Title: Plasmodium falciparum PF3D7_0816400 (EF-hand calcium-binding domain-containing protein, putative)

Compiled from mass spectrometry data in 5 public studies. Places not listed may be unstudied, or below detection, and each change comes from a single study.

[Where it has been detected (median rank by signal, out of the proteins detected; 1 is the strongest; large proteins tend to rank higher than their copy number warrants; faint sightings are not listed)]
stage V gametocytes: #540 of 2300 (1 study)
cultured cells: #1500 of 3800 (2 studies, 680 to 2400)
cultured cells (Plasmodium falciparum with Homo sapiens): #1300 of 2600 (1 study)
asexual blood stage (Plasmodium falciparum with Homo sapiens): #2500 of 5900 (1 study)
gametocytes: #2400 of 4300 (1 study)